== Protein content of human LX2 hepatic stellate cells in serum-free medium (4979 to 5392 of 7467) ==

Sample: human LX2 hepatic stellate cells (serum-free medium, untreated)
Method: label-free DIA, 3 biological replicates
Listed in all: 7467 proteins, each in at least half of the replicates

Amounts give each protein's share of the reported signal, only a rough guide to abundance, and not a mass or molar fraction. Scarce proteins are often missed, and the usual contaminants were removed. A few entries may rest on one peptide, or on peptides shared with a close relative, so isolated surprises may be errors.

RERE (Arginine-glutamic acid dipeptide repeats protein): 16 ppm; UIMC1 (BRCA1-A complex subunit RAP80): 16 ppm; MALSU1 (Mitochondrial assembly of ribosomal large subunit protein 1): 16 ppm; MRPL30 (Large ribosomal subunit protein uL30m): 16 ppm; RNF34 (E3 ubiquitin-protein ligase RNF34): 16 ppm; SCRN3 (Secernin-3): 16 ppm; RNF113A (E3 ubiquitin-protein ligase RNF113A): 16 ppm; METTL16 (RNA N(6)-adenosine-methyltransferase METTL16): 16 ppm; CYC1 (Cytochrome c1, heme protein, mitochondrial): 16 ppm; TMEM128 (Transmembrane protein 128): 16 ppm; GATB (Glutamyl-tRNA(Gln) amidotransferase subunit B, mitochondrial): 16 ppm; PHF2 (Lysine-specific demethylase PHF2): 16 ppm; SLC39A11 (Zinc transporter ZIP11): 16 ppm; A6NNC1 (Putative POM121-like protein 1-like): 16 ppm; CIAO2A (Cytosolic iron-sulfur assembly component 2A): 16 ppm; NEPRO (Nucleolus and neural progenitor protein): 16 ppm; NMI (N-myc-interactor): 16 ppm; MYADM (Myeloid-associated differentiation marker): 16 ppm; SCLY (Selenocysteine lyase): 16 ppm; CHSY1 (Chondroitin sulfate synthase 1): 16 ppm; PDF (Peptide deformylase, mitochondrial): 16 ppm.
DHRS2 (Dehydrogenase/reductase SDR family member 2, mitochondrial): 16 ppm; KHNYN (Protein KHNYN): 16 ppm; TRMT2A (tRNA (uracil-5-)-methyltransferase homolog A): 16 ppm; CDC42EP2 (Cdc42 effector protein 2): 16 ppm; NCDN (Neurochondrin): 16 ppm; KALRN (Kalirin): 16 ppm; VPS33A (Vacuolar protein sorting-associated protein 33A): 16 ppm; APH1A (Gamma-secretase subunit APH-1A): 15 ppm; SLC20A1 (Sodium-dependent phosphate transporter 1): 15 ppm; WDR83OS (PAT complex subunit Asterix): 15 ppm; RBM7 (RNA-binding protein 7): 15 ppm; CORO2B (Coronin-2B): 15 ppm; IQSEC1 (IQ motif and SEC7 domain-containing protein 1): 15 ppm; EAPP (E2F-associated phosphoprotein): 15 ppm; CROCC (Rootletin): 15 ppm; HRAS (GTPase HRas): 15 ppm; VIPAS39 (Spermatogenesis-defective protein 39 homolog): 15 ppm; DROSHA (Ribonuclease 3): 15 ppm; NUDT8 (Mitochondrial coenzyme A diphosphatase NUDT8): 15 ppm; URGCP (Up-regulator of cell proliferation): 15 ppm; CCNDBP1 (Cyclin-D1-binding protein 1): 15 ppm.
ZDHHC17 (Palmitoyltransferase ZDHHC17): 15 ppm; TNRC6A (Trinucleotide repeat-containing gene 6A protein): 15 ppm; PIAS2 (E3 SUMO-protein ligase PIAS2): 15 ppm; TMEM259 (Membralin): 15 ppm; MAPK12 (Mitogen-activated protein kinase 12): 15 ppm; BCAS2 (Pre-mRNA-splicing factor SPF27): 15 ppm; CASP7 (Caspase-7): 15 ppm; LSM4 (U6 snRNA-associated Sm-like protein LSm4): 15 ppm; JMJD6 (Bifunctional arginine demethylase and lysyl-hydroxylase JMJD6): 15 ppm; FASTKD3 (FAST kinase domain-containing protein 3, mitochondrial): 15 ppm; MMACHC (Cyanocobalamin reductase / alkylcobalamin dealkylase): 15 ppm; TUBB2B (Tubulin beta-2B chain): 15 ppm; TAF9 (Transcription initiation factor TFIID subunit 9): 15 ppm; PPIL2 (RING-type E3 ubiquitin-protein ligase PPIL2): 15 ppm; MTMR10 (Myotubularin-related protein 10): 15 ppm; SEMA4D (Semaphorin-4D): 15 ppm; TBL1X (F-box-like/WD repeat-containing protein TBL1X): 15 ppm; EIF2D (Eukaryotic translation initiation factor 2D): 15 ppm; KLHDC10 (Kelch domain-containing protein 10): 15 ppm, found in 2 of 3; TRIM3 (Tripartite motif-containing protein 3): 15 ppm; NSMCE3 (Non-structural maintenance of chromosomes element 3 homolog): 15 ppm.
HERPUD2 (Homocysteine-responsive endoplasmic reticulum-resident ubiquitin-like domain member 2 protein): 15 ppm; WDR12 (Ribosome biogenesis protein WDR12): 15 ppm; TMEM222 (Transmembrane protein 222): 15 ppm; GABARAPL1 (Gamma-aminobutyric acid receptor-associated protein-like 1): 15 ppm; SURF2 (Surfeit locus protein 2): 15 ppm; CKB (Creatine kinase B-type): 15 ppm; ARHGEF11 (Rho guanine nucleotide exchange factor 11): 15 ppm; CHURC1 (Protein Churchill): 15 ppm; GIPC3 (PDZ domain-containing protein GIPC3): 15 ppm; RHOD (Rho-related GTP-binding protein RhoD): 15 ppm; STARD4 (StAR-related lipid transfer protein 4): 15 ppm; ETV3 (ETS translocation variant 3): 15 ppm; PLCD1 (1-phosphatidylinositol 4,5-bisphosphate phosphodiesterase delta-1): 15 ppm; DAAM1 (Disheveled-associated activator of morphogenesis 1): 15 ppm; SMIM26 (Small integral membrane protein 26): 15 ppm; SFRP1 (Secreted frizzled-related protein 1): 15 ppm; KCTD9 (BTB/POZ domain-containing protein KCTD9): 15 ppm; OPHN1 (Oligophrenin-1): 15 ppm; PRPF40A (Pre-mRNA-processing factor 40 homolog A): 15 ppm; PEX1 (Peroxisomal ATPase PEX1): 15 ppm; AP1G2 (AP-1 complex subunit gamma-like 2): 15 ppm.
CUEDC2 (CUE domain-containing protein 2): 15 ppm; SMC5 (Structural maintenance of chromosomes protein 5): 15 ppm; CLEC11A (C-type lectin domain family 11 member A): 15 ppm; KDM4A (Lysine-specific demethylase 4A): 15 ppm; LYPLA2 (Acyl-protein thioesterase 2): 15 ppm; BRCA1 (Breast cancer type 1 susceptibility protein): 15 ppm; CTSV (Cathepsin L2): 15 ppm; CLIC6 (Chloride intracellular channel protein 6): 15 ppm; SLC25A44 (Solute carrier family 25 member 44): 15 ppm; CDK5RAP2 (CDK5 regulatory subunit-associated protein 2): 15 ppm; USP47 (Ubiquitin carboxyl-terminal hydrolase 47): 15 ppm; CEP44 (Centrosomal protein of 44 kDa): 15 ppm; UQCC5 (Ubiquinol-cytochrome c reductase complex assembly factor 5): 15 ppm; FTSJ3 (pre-rRNA 2'-O-ribose RNA methyltransferase FTSJ3): 15 ppm; ANKRD28 (Serine/threonine-protein phosphatase 6 regulatory ankyrin repeat subunit A): 15 ppm; CAMK2G (Calcium/calmodulin-dependent protein kinase type II subunit gamma): 15 ppm; DHX8 (ATP-dependent RNA helicase DHX8): 15 ppm; PWP1 (Periodic tryptophan protein 1 homolog): 15 ppm; DVL3 (Segment polarity protein dishevelled homolog DVL-3): 15 ppm; GJC1 (Gap junction gamma-1 protein): 15 ppm; SPAST (Spastin): 15 ppm.
PCBP4 (Poly(rC)-binding protein 4): 15 ppm; VPS26C (Vacuolar protein sorting-associated protein 26C): 15 ppm; ATPAF2 (ATP synthase mitochondrial F1 complex assembly factor 2): 15 ppm; ZBED1 (E3 SUMO-protein ligase ZBED1): 15 ppm; ITGA11 (Integrin alpha-11): 15 ppm; NDUFA8 (NADH dehydrogenase [ubiquinone] 1 alpha subcomplex subunit 8): 15 ppm; FBH1 (F-box DNA helicase 1): 15 ppm; PLPP3 (Phospholipid phosphatase 3): 15 ppm; THOC7 (THO complex subunit 7): 15 ppm; FIG4 (Polyphosphoinositide phosphatase): 15 ppm; UHRF2 (E3 ubiquitin-protein ligase UHRF2): 15 ppm; SLC36A4 (Neutral amino acid uniporter 4): 15 ppm; MRPL3 (Large ribosomal subunit protein uL3m): 15 ppm; CALCOCO2 (Calcium-binding and coiled-coil domain-containing protein 2): 15 ppm; ZYG11B (Protein zyg-11 homolog B): 15 ppm; STIL (SCL-interrupting locus protein): 15 ppm; LIMK1 (LIM domain kinase 1): 15 ppm; JMY (Junction-mediating and -regulatory protein): 15 ppm; RELL1 (RELT-like protein 1): 15 ppm; AKAP17A (A-kinase anchor protein 17A): 15 ppm; NFYC (Nuclear transcription factor Y subunit gamma): 15 ppm.
TOMM22 (Mitochondrial import receptor subunit TOM22 homolog): 15 ppm; GPR176 (G-protein coupled receptor 176): 15 ppm; COX6A1 (Cytochrome c oxidase subunit 6A1, mitochondrial): 15 ppm; FBXO38 (F-box only protein 38): 15 ppm; FAM193A (Protein FAM193A): 15 ppm; CCDC28A (Coiled-coil domain-containing protein 28A): 15 ppm; NIFK (MKI67 FHA domain-interacting nucleolar phosphoprotein): 15 ppm; SLC26A11 (Sodium-independent sulfate anion transporter): 15 ppm; AMMECR1 (Nuclear protein AMMECR1): 15 ppm; ANAPC2 (Anaphase-promoting complex subunit 2): 15 ppm; SIPA1L3 (Signal-induced proliferation-associated 1-like protein 3): 15 ppm; ANGEL2 (Protein angel homolog 2): 15 ppm; UPRT (Uracil phosphoribosyltransferase homolog): 15 ppm; MYO19 (Unconventional myosin-XIX): 15 ppm; DBI (Acyl-CoA-binding protein): 15 ppm; MAP2K7 (Dual specificity mitogen-activated protein kinase kinase 7): 15 ppm; ATP8B1 (Phospholipid-transporting ATPase IC): 15 ppm; MTERF4 (Transcription termination factor 4, mitochondrial): 15 ppm; DTNBP1 (Dysbindin): 15 ppm; NUB1 (NEDD8 ultimate buster 1): 15 ppm; NDUFB5 (NADH dehydrogenase [ubiquinone] 1 beta subcomplex subunit 5, mitochondrial): 15 ppm.
RNF187 (E3 ubiquitin-protein ligase RNF187): 15 ppm; RAP2C (Ras-related protein Rap-2c): 15 ppm; RAD54L2 (Helicase ARIP4): 15 ppm; TSC22D1 (TSC22 domain family protein 1): 15 ppm; SENP6 (Sentrin-specific protease 6): 15 ppm; NQO2 (Ribosyldihydronicotinamide dehydrogenase [quinone]): 15 ppm; PTPRA (Receptor-type tyrosine-protein phosphatase alpha): 15 ppm; FAM83G (Protein FAM83G): 15 ppm; PLXNA3 (Plexin-A3): 15 ppm; SLC17A5 (Sialin): 15 ppm; BSDC1 (BSD domain-containing protein 1): 15 ppm; GPR180 (Integral membrane protein GPR180): 15 ppm; PHAF1 (Phagosome assembly factor 1): 15 ppm; TSPAN14 (Tetraspanin-14): 15 ppm; PTER (N-acetyltaurine hydrolase): 15 ppm; DDHD1 (Phospholipase DDHD1): 15 ppm; MAP3K6 (Mitogen-activated protein kinase kinase kinase 6): 15 ppm; RNF216 (E3 ubiquitin-protein ligase RNF216): 14 ppm; IFT57 (Intraflagellar transport protein 57 homolog): 14 ppm; NAA20 (N-alpha-acetyltransferase 20): 14 ppm; OTUD7B (OTU domain-containing protein 7B): 14 ppm.
DIPK2A (Divergent protein kinase domain 2A): 14 ppm; SLC25A17 (Peroxisomal membrane protein PMP34): 14 ppm; DYRK1A (Dual specificity tyrosine-phosphorylation-regulated kinase 1A): 14 ppm; SMIM12 (Small integral membrane protein 12): 14 ppm; FAM168A (Protein FAM168A): 14 ppm; CDK14 (Cyclin-dependent kinase 14): 14 ppm; ISYNA1 (Inositol-3-phosphate synthase 1): 14 ppm; NADSYN1 (Glutamine-dependent NAD(+) synthetase): 14 ppm; CHCHD7 (Coiled-coil-helix-coiled-coil-helix domain-containing protein 7): 14 ppm; CHST2 (Carbohydrate sulfotransferase 2): 14 ppm, found in 2 of 3; MND1 (Meiotic nuclear division protein 1 homolog): 14 ppm; ALDH1L2 (Mitochondrial 10-formyltetrahydrofolate dehydrogenase): 14 ppm; ATG2A (Autophagy-related protein 2 homolog A): 14 ppm; GOLPH3L (Golgi phosphoprotein 3-like): 14 ppm; EED (Polycomb protein EED): 14 ppm; GTF2E2 (Transcription initiation factor IIE subunit beta): 14 ppm; MLXIP (MLX-interacting protein): 14 ppm; BTD (Biotinidase): 14 ppm; YRDC (Threonylcarbamoyl-AMP synthase): 14 ppm; BLOC1S4 (Biogenesis of lysosome-related organelles complex 1 subunit 4): 14 ppm; GCAT (2-amino-3-ketobutyrate coenzyme A ligase, mitochondrial): 14 ppm.
RPGR (X-linked retinitis pigmentosa GTPase regulator): 14 ppm; CMBL (Carboxymethylenebutenolidase homolog): 14 ppm; AP1S2 (AP-1 complex subunit sigma-2): 14 ppm; OXR1 (Oxidation resistance protein 1): 14 ppm; SOCS6 (Suppressor of cytokine signaling 6): 14 ppm; NRGN (Neurogranin): 14 ppm; SLC9A1 (Sodium/hydrogen exchanger 1): 14 ppm; HEATR1 (HEAT repeat-containing protein 1): 14 ppm; TBL3 (Transducin beta-like protein 3): 14 ppm; PREX1 (Phosphatidylinositol 3,4,5-trisphosphate-dependent Rac exchanger 1 protein): 14 ppm; METTL26 (Methyltransferase-like 26): 14 ppm; LGMN (Legumain): 14 ppm; PTRH1 (Peptidyl-tRNA hydrolase): 14 ppm; RPA3 (Replication protein A 14 kDa subunit): 14 ppm; CD274 (Programmed cell death 1 ligand 1): 14 ppm; CORO2A (Coronin-2A): 14 ppm; NOL4 (Nucleolar protein 4): 14 ppm; TRUB2 (Pseudouridylate synthase TRUB2, mitochondrial): 14 ppm; SEC14L1 (SEC14-like protein 1): 14 ppm; E2F1 (Transcription factor E2F1): 14 ppm; SLC39A3 (Zinc transporter ZIP3): 14 ppm.
MAF1 (Repressor of RNA polymerase III transcription MAF1 homolog): 14 ppm; TIMM23 (Mitochondrial import inner membrane translocase subunit Tim23): 14 ppm; HDHD3 (Haloacid dehalogenase-like hydrolase domain-containing protein 3): 14 ppm; NDUFA2 (NADH dehydrogenase [ubiquinone] 1 alpha subcomplex subunit 2): 14 ppm; CCDC91 (Coiled-coil domain-containing protein 91): 14 ppm; FHIP2B (FHF complex subunit HOOK-interacting protein 2B): 14 ppm; PIGW (Glucosaminyl-phosphatidylinositol-acyltransferase PIGW): 14 ppm; THTPA (Thiamine-triphosphatase): 14 ppm; HUS1 (Checkpoint protein HUS1): 14 ppm; FAAP100 (Fanconi anemia core complex-associated protein 100): 14 ppm; TRIM11 (E3 ubiquitin-protein ligase TRIM11): 14 ppm, found in 2 of 3; DMTN (Dematin): 14 ppm; RIOK3 (Serine/threonine-protein kinase RIO3): 14 ppm; CACUL1 (CDK2-associated and cullin domain-containing protein 1): 14 ppm; PRMT7 (Protein arginine N-methyltransferase 7): 14 ppm; RBFA (Putative ribosome-binding factor A, mitochondrial): 14 ppm; NUDT2 (Bis(5'-nucleosyl)-tetraphosphatase [asymmetrical]): 14 ppm; DENND6A (Protein DENND6A): 14 ppm; URB2 (Unhealthy ribosome biogenesis protein 2 homolog): 14 ppm; COPS8 (COP9 signalosome complex subunit 8): 14 ppm; RFK (Riboflavin kinase): 14 ppm.
WWOX (WW domain-containing oxidoreductase): 14 ppm; KDM5C (Lysine-specific demethylase 5C): 14 ppm; WDR37 (WD repeat-containing protein 37): 14 ppm; CDC45 (Cell division control protein 45 homolog): 14 ppm; COMMD5 (COMM domain-containing protein 5): 14 ppm; C6orf120 (UPF0669 protein C6orf120): 14 ppm; C2CD2L (Phospholipid transfer protein C2CD2L): 14 ppm; SIRT1 (NAD-dependent protein deacetylase sirtuin-1): 14 ppm; HACD2 (Very-long-chain (3R)-3-hydroxyacyl-CoA dehydratase 2): 14 ppm; ARMCX4 (Armadillo repeat-containing X-linked protein 4): 14 ppm; VTI1A (Vesicle transport through interaction with t-SNAREs homolog 1A): 14 ppm; MYO9A (Unconventional myosin-IXa): 14 ppm; TSC1 (Hamartin): 14 ppm; C2CD2 (C2 domain-containing protein 2): 14 ppm; CCNT1 (Cyclin-T1): 14 ppm; DNAJA3 (DnaJ homolog subfamily A member 3, mitochondrial): 14 ppm; AIFM2 (Ferroptosis suppressor protein 1): 14 ppm; MCOLN1 (Mucolipin-1): 14 ppm; SNX11 (Sorting nexin-11): 14 ppm; LATS1 (Serine/threonine-protein kinase LATS1): 14 ppm; LRRC57 (Leucine-rich repeat-containing protein 57): 14 ppm, found in 2 of 3.
ENDOG (Endonuclease G, mitochondrial): 14 ppm; VARS2 (Valine--tRNA ligase, mitochondrial): 14 ppm; RBM28 (RNA-binding protein 28): 14 ppm; OIP5 (Protein Mis18-beta): 14 ppm; TCF12 (Transcription factor 12): 14 ppm; MED13 (Mediator of RNA polymerase II transcription subunit 13): 14 ppm; SLC25A33 (Solute carrier family 25 member 33): 14 ppm; MRRF (Ribosome-recycling factor, mitochondrial): 14 ppm; LCMT2 (tRNA wybutosine-synthesizing protein 4): 14 ppm; USP32 (Ubiquitin carboxyl-terminal hydrolase 32): 14 ppm; UTP6 (U3 small nucleolar RNA-associated protein 6 homolog): 14 ppm; SH3BP2 (SH3 domain-binding protein 2): 14 ppm; KIF16B (Kinesin-like protein KIF16B): 14 ppm; CNOT8 (CCR4-NOT transcription complex subunit 8): 14 ppm; SLBP (Histone RNA hairpin-binding protein): 14 ppm; RASSF8 (Ras association domain-containing protein 8): 14 ppm; PFDN5 (Prefoldin subunit 5): 14 ppm; PARP10 (Protein mono-ADP-ribosyltransferase PARP10): 14 ppm; RTEL1 (Regulator of telomere elongation helicase 1): 14 ppm; CTSS (Cathepsin S): 14 ppm; RIMOC1 (RAB7A-interacting MON1-CCZ1 complex subunit 1): 14 ppm.
ISCU (Iron-sulfur cluster assembly enzyme ISCU): 14 ppm; NSMCE1 (Non-structural maintenance of chromosomes element 1 homolog): 14 ppm; PFKFB4 (6-phosphofructo-2-kinase/fructose-2,6-bisphosphatase 4): 14 ppm; TOX2 (TOX high mobility group box family member 2): 14 ppm; HPSE (Heparanase): 14 ppm; DLG5 (Disks large homolog 5): 14 ppm; UXS1 (UDP-glucuronic acid decarboxylase 1): 14 ppm; THOC2 (THO complex subunit 2): 14 ppm; UFSP2 (Ufm1-specific protease 2): 14 ppm; TRAFD1 (TRAF-type zinc finger domain-containing protein 1): 14 ppm; SRF (Serum response factor): 14 ppm; BRIP1 (Fanconi anemia group J protein): 14 ppm; RTTN (Rotatin): 14 ppm; FAT1 (Protocadherin Fat 1): 14 ppm; RPP40 (Ribonuclease P protein subunit p40): 14 ppm; TTC39C (Tetratricopeptide repeat protein 39C): 14 ppm; ACTMAP (Actin maturation protease): 14 ppm; HAUS1 (HAUS augmin-like complex subunit 1): 14 ppm; FAM111A (Serine protease FAM111A): 14 ppm; NUDT12 (NAD-capped RNA hydrolase NUDT12): 14 ppm; FAM219B (Protein FAM219B): 14 ppm.
URB1 (Nucleolar pre-ribosomal-associated protein 1): 14 ppm; PCDHGA11 (Protocadherin gamma-A11): 13 ppm; TSEN2 (tRNA-splicing endonuclease subunit Sen2): 13 ppm; BLTP2 (Bridge-like lipid transfer protein family member 2): 13 ppm; PAAT (ATPase PAAT): 13 ppm; BRI3BP (BRI3-binding protein): 13 ppm; FAR2 (Fatty acyl-CoA reductase 2): 13 ppm; OBI1 (ORC ubiquitin ligase 1): 13 ppm; EGFL7 (Epidermal growth factor-like protein 7): 13 ppm; CHD1 (Chromodomain-helicase-DNA-binding protein 1): 13 ppm; ATP11A (Phospholipid-transporting ATPase IH): 13 ppm; DBT (Lipoamide acyltransferase component of branched-chain alpha-keto acid dehydrogenase complex, mitochondrial): 13 ppm; MTMR14 (Phosphatidylinositol-3,5-bisphosphate 3-phosphatase MTMR14): 13 ppm; LRCH2 (Leucine-rich repeat and calponin homology domain-containing protein 2): 13 ppm; SUSD6 (Sushi domain-containing protein 6): 13 ppm; PTK2B (Protein-tyrosine kinase 2-beta): 13 ppm; ALAS1 (5-aminolevulinate synthase, non-specific, mitochondrial): 13 ppm; WDCP (WD repeat and coiled-coil-containing protein): 13 ppm; ZCRB1 (Zinc finger CCHC-type and RNA-binding motif-containing protein 1): 13 ppm; NECTIN3 (Nectin-3): 13 ppm; PRR12 (Proline-rich protein 12): 13 ppm.
USP48 (Ubiquitin carboxyl-terminal hydrolase 48): 13 ppm; TMEM38B (Trimeric intracellular cation channel type B): 13 ppm; NUDT15 (Nucleotide triphosphate diphosphatase NUDT15): 13 ppm; OSBPL5 (Oxysterol-binding protein-related protein 5): 13 ppm; SIVA1 (Apoptosis regulatory protein Siva): 13 ppm; AP1S1 (AP-1 complex subunit sigma-1A): 13 ppm; PPP1R13B (Apoptosis-stimulating of p53 protein 1): 13 ppm; GALNT4 (Polypeptide N-acetylgalactosaminyltransferase 4): 13 ppm; GBP7 (Guanylate-binding protein 7): 13 ppm; SYF2 (Pre-mRNA-splicing factor SYF2): 13 ppm; ABI3BP (Target of Nesh-SH3): 13 ppm; ITGB4 (Integrin beta-4): 13 ppm; PTAR1 (Protein prenyltransferase alpha subunit repeat-containing protein 1): 13 ppm; SIRT2 (NAD-dependent protein deacetylase sirtuin-2): 13 ppm; CCBE1 (Collagen and calcium-binding EGF domain-containing protein 1): 13 ppm; HAUS3 (HAUS augmin-like complex subunit 3): 13 ppm; STK3 (Serine/threonine-protein kinase 3): 13 ppm; ZDHHC3 (Palmitoyltransferase ZDHHC3): 13 ppm; RPS6KC1 (Ribosomal protein S6 kinase delta-1): 13 ppm, found in 2 of 3; MGRN1 (E3 ubiquitin-protein ligase MGRN1): 13 ppm; MDC1 (Mediator of DNA damage checkpoint protein 1): 13 ppm.
INTS5 (Integrator complex subunit 5): 13 ppm; USP20 (Ubiquitin carboxyl-terminal hydrolase 20): 13 ppm; PIKFYVE (1-phosphatidylinositol 3-phosphate 5-kinase): 13 ppm; CHPT1 (Cholinephosphotransferase 1): 13 ppm; PPDPF (Pancreatic progenitor cell differentiation and proliferation factor): 13 ppm; TFAP2A (Transcription factor AP-2-alpha): 13 ppm; PNPLA8 (Calcium-independent phospholipase A2-gamma): 13 ppm; PJA2 (E3 ubiquitin-protein ligase Praja-2): 13 ppm; CDR2L (Cerebellar degeneration-related protein 2-like): 13 ppm; GPR89A (Golgi pH regulator A): 13 ppm, found in 2 of 3; PMS2 (Mismatch repair endonuclease PMS2): 13 ppm; MTHFS (5-formyltetrahydrofolate cyclo-ligase): 13 ppm; MPST (3-mercaptopyruvate sulfurtransferase): 13 ppm; MPHOSPH6 (M-phase phosphoprotein 6): 13 ppm; CCDC137 (Coiled-coil domain-containing protein 137): 13 ppm; SAAL1 (Protein SAAL1): 13 ppm; PMS2P11 (Putative postmeiotic segregation increased 2-like protein 11): 13 ppm; SLC12A6 (Solute carrier family 12 member 6): 13 ppm; DGCR8 (Microprocessor complex subunit DGCR8): 13 ppm; GTF3C3 (General transcription factor 3C polypeptide 3): 13 ppm; STK39 (STE20/SPS1-related proline-alanine-rich protein kinase): 13 ppm.
ZMYND8 (MYND-type zinc finger-containing chromatin reader ZMYND8): 13 ppm; SLC52A2 (Solute carrier family 52, riboflavin transporter, member 2): 13 ppm; STX10 (Syntaxin-10): 13 ppm; MIER3 (Mesoderm induction early response protein 3): 13 ppm; ATXN1L (Ataxin-1-like): 13 ppm; KCTD16 (BTB/POZ domain-containing protein KCTD16): 13 ppm; REL (Proto-oncogene c-Rel): 13 ppm; TPRN (Taperin): 13 ppm; XYLT2 (Xylosyltransferase 2): 13 ppm; ATP11B (Phospholipid-transporting ATPase IF): 13 ppm; SLC25A35 (Solute carrier family 25 member 35): 13 ppm; REEP2 (Receptor expression-enhancing protein 2): 13 ppm; MTNAP1 (Mitochondrial nucleoid-associated protein 1): 13 ppm; IFT52 (Intraflagellar transport protein 52 homolog): 13 ppm; APLF (Aprataxin and PNK-like factor): 13 ppm; STS (Steryl-sulfatase): 13 ppm; CIAO1 (Probable cytosolic iron-sulfur protein assembly protein CIAO1): 13 ppm; HAUS5 (HAUS augmin-like complex subunit 5): 13 ppm; STARD10 (START domain-containing protein 10): 13 ppm; PCDH7 (Protocadherin-7): 13 ppm; PPTC7 (Protein phosphatase PTC7 homolog): 13 ppm.
PLIN2 (Perilipin-2): 13 ppm; MBD4 (Methyl-CpG-binding domain protein 4): 13 ppm; INTS6 (Integrator complex subunit 6): 13 ppm; PTRHD1 (Putative peptidyl-tRNA hydrolase PTRHD1): 13 ppm; MIEF1 (Mitochondrial dynamics protein MIEF1): 13 ppm; CD55 (Complement decay-accelerating factor): 13 ppm; RAD1 (Cell cycle checkpoint protein RAD1): 13 ppm; RAB28 (Ras-related protein Rab-28): 13 ppm; COX18 (Cytochrome c oxidase assembly protein COX18, mitochondrial): 13 ppm; RIOK1 (Serine/threonine-protein kinase RIO1): 13 ppm; PBX2 (Pre-B-cell leukemia transcription factor 2): 13 ppm; MCM3AP (Germinal-center associated nuclear protein): 13 ppm; TAOK3 (Serine/threonine-protein kinase TAO3): 13 ppm; RNF170 (E3 ubiquitin-protein ligase RNF170): 13 ppm; TBC1D22B (TBC1 domain family member 22B): 13 ppm; TRPC4AP (Short transient receptor potential channel 4-associated protein): 13 ppm; NFKBIE (NF-kappa-B inhibitor epsilon): 13 ppm; OSTC (Oligosaccharyltransferase complex subunit OSTC): 13 ppm; TRAPPC5 (Trafficking protein particle complex subunit 5): 13 ppm; POLD4 (DNA polymerase delta subunit 4): 13 ppm; PLCB1 (1-phosphatidylinositol 4,5-bisphosphate phosphodiesterase beta-1): 13 ppm.
FBXL3 (F-box/LRR-repeat protein 3): 13 ppm; GNPDA2 (Glucosamine-6-phosphate deaminase 2): 13 ppm; CTSF (Cathepsin F): 13 ppm; ARL8A (ADP-ribosylation factor-like protein 8A): 13 ppm, found in 2 of 3; SREK1 (Splicing regulatory glutamine/lysine-rich protein 1): 13 ppm; PLPP6 (Polyisoprenoid diphosphate/phosphate phosphohydrolase PLPP6): 13 ppm; KIRREL3 (Kin of IRRE-like protein 3): 13 ppm; ECHDC1 (Ethylmalonyl-CoA decarboxylase): 13 ppm; SLC25A36 (Solute carrier family 25 member 36): 13 ppm; PFKFB3 (6-phosphofructo-2-kinase/fructose-2,6-bisphosphatase 3): 13 ppm; AP5Z1 (AP-5 complex subunit zeta-1): 13 ppm; DONSON (Protein downstream neighbor of Son): 13 ppm; GON4L (GON-4-like protein): 13 ppm; NOA1 (Nitric oxide-associated protein 1): 13 ppm; SFSWAP (Splicing factor, suppressor of white-apricot homolog): 13 ppm.